**malK (Sensor histidine kinase MalK), Bacillus subtilis**

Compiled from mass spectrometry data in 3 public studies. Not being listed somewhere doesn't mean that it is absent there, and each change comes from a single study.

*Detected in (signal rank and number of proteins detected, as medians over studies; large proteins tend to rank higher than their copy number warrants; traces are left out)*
* pellicle biofilm — #1700 of 2500 (1 study)

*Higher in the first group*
* Bacillus subtilis cultures grown in LB medium at 37 °C | 15 min at 54 °C vs before heat shock, wild type | quantified only in WT 15 min (n=3)
* Bacillus subtilis cultures grown in LB medium at 37 °C | 30 min at 54 °C vs before heat shock, wild type | quantified only in WT 30 min (n=3)
* Bacillus subtilis cultures grown in LB medium at 37 °C | 60 min at 54 °C vs before heat shock, wild type | quantified only in WT 60 min (n=3)
* Bacillus subtilis cultures grown in LB medium at 37 °C | ymcA deletion vs wild type, before heat shock | quantified only in ymcA 0 min (n=3)

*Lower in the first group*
* Bacillus subtilis PY79 cells with clean deletion of rsbRA-rsbS and all other stressosome components | 3% ethanol (60 min) vs untreated, in stressosome deletion strain | quantified only in Deletion untreated (n=3)
* Bacillus subtilis PY79 cells with stop codons in rsbRA and rsbS and deletion of other stressosome components | 3% ethanol (60 min) vs untreated, in rsbRA/rsbS stop-codon strain | quantified only in Stop untreated (n=3)